## AdoHcyase_NAD domain-containing protein (AHCYL1), Gallus gallus

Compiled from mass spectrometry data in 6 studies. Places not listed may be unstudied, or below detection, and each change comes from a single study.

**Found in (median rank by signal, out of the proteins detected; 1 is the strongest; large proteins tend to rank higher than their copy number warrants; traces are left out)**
* bursa of Fabricius (Gallus gallus with Reticuloendotheliosis virus) | no. 920 of 5600 (1 study)
* liver | no. 960 of 5300 (1 study)
* midbrain | no. 1600 of 5800 (1 study)
* brain | no. 2400 of 6300 (1 study)
* DT40 cells | no. 2400 of 4100 (1 study)
* chondrogenic micromass culture | no. 3400 of 5900 (1 study)

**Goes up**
* day 15 vs day 1 of chondrogenic culture — chondrogenic micromass cultures from chicken embryonic limb bud chondroprogenitor cells — 2.1-fold (n=3)
* day 6 vs day 1 of chondrogenic culture — chondrogenic micromass cultures from chicken embryonic limb bud chondroprogenitor cells — 2.1-fold (n=3)